**FAS-associated factor 1 (Faf1) in Rattus norvegicus**

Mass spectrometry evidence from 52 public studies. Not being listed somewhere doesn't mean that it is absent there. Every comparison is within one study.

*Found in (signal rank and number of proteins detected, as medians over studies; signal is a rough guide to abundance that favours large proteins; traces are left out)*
PC12 cells: no. 580 of 2900 (2 studies, 170 to 980)
primitive heart tube: no. 1100 of 7100 (1 study)
heart primordium: no. 1200 of 7200 (1 study)
INS-1 832/13 cells: no. 910 of 3200 (1 study)
lung: no. 1700 of 7600 (2 studies, 940 to 2400)
oligodendrocyte precursor cells: no. 1500 of 3400 (1 study)
cultured neuronal cells: no. 2000 of 6300 (1 study)
INS-1E cells: no. 2000 of 6300 (2 studies, 1500 to 2600)
heart: no. 1800 of 4600 (5 studies, 1500 to 2000)
kidney: no. 2100 of 6200 (4 studies, 1900 to 2200)
heart ventricle: no. 1200 of 2100 (1 study)
spinal cord: no. 2100 of 5500 (4 studies, 1100 to 3400)
testis: no. 1600 of 2900 (3 studies, 1500 to 1800)
prostate: no. 1800 of 3900 (1 study)
thymus: no. 1800 of 3800 (1 study)
heart left ventricle: no. 1900 of 3900 (1 study)
submandibular gland: no. 2100 of 4700 (1 study)
liver: no. 2100 of 4300 (4 studies, 1300 to 2800)
cardiomyocytes: no. 2000 of 4000 (3 studies, 1500 to 2600)
lateral septum: no. 2000 of 3800 (1 study)
INS-1 cells: no. 2300 of 5000 (1 study)
spermatids: no. 2200 of 4200 (1 study)
NR8383 cells: no. 2600 of 6000 (1 study)
skeletal muscle: no. 2000 of 3400 (1 study)
brain: no. 2600 of 5700 (2 studies, 2200 to 3000)
spermatocytes: no. 2400 of 4300 (1 study)
hippocampus: no. 3300 of 8000 (3 studies, 2300 to 3400)
neurointermediate lobe of pituitary: no. 3200 of 7400 (2 studies, 2900 to 3600)
medial prefrontal cortex: no. 2700 of 4500 (1 study)
RCS cells: no. 2300 of 3400 (1 study)
medial amygdala: no. 2900 of 4500 (1 study)
cortical neurons: no. 2900 of 4700 (1 study)
left atrium: no. 3200 of 5600 (1 study)
trigeminal ganglion: no. 3000 of 4800 (1 study)
cerebellum molecular layer: no. 3200 of 5100 (1 study)
kidney tubules: no. 3400 of 5900 (1 study)
right ventricle: no. 3200 of 5300 (1 study)
Sertoli cells: no. 3100 of 4400 (1 study)
left ventricle: no. 3400 of 5400 (1 study)
cerebellar white matter: no. 3300 of 4900 (1 study)
right atrium: no. 3600 of 5700 (1 study)
glomerulus: no. 3900 of 6200 (1 study)

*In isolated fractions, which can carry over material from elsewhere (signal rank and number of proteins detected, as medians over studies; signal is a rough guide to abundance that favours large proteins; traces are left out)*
INS-1E cells, cytoplasm: no. 1400 of 6800 (1 study)

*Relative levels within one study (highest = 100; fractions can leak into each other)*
fractions of INS-1E cells: cytoplasm 100, whole 46, membranes 14, nucleus 7

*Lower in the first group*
angiotumoroid (tumor cells plus microvascular fragments) vs tumor cell spheroid [angiotumoroids of primary rat breast tumor cells co-cultured with adipose-derived microvascular fragments in low-attachment culture vs spheroids of primary rat breast tumor cells grown in low-attachment culture]: 1.6x (n=4)
Torin1 vs untreated, wild type [rat RCS chondrosarcoma cells]: 1.8x (n=4)

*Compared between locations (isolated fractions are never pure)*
cytoplasm vs total lysate [Rattus norvegicus INS-1E cells]: 1.7x higher (n=3)
membrane fraction vs total lysate [Rattus norvegicus INS-1E cells]: 3.8x lower (n=3)
nucleus vs total lysate [Rattus norvegicus INS-1E cells]: 6.4x lower (n=3)
testis vs liver, both fresh frozen [Rattus norvegicus]: 2.8x higher (n=4)
testis vs kidney [Rattus norvegicus]: 1.6x higher (n=4)